## HNRNPF – Heterogeneous nuclear ribonucleoprotein F in Canis lupus

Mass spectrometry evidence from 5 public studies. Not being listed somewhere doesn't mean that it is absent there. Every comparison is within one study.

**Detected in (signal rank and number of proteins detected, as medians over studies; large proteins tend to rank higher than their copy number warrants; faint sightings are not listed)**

* endothelial colony-forming cells — no. 260 of 7200 (1 study)
* MDCK cells (Canis lupus familiaris with Influenza A virus) — no. 180 of 1300 (1 study)
* SI-6 cells (Canis lupus familiaris with Influenza A virus) — no. 180 of 1300 (1 study)
* mammary tumor — no. 720 of 2000 (1 study)

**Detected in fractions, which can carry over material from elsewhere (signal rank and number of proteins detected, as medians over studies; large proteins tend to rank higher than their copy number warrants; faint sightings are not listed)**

* jejunum, mucus — no. 300 of 3500 (1 study)
* ileum, mucus — no. 310 of 3100 (1 study)
* duodenum, mucus — no. 340 of 3300 (1 study)
* distal colon, mucus — no. 380 of 3600 (1 study)
* proximal colon, mucus — no. 370 of 3200 (1 study)
* dog uterine stromal cells, extracellular vesicles — no. 320 of 2200 (1 study)
* cecum, mucus — no. 370 of 2700 (1 study)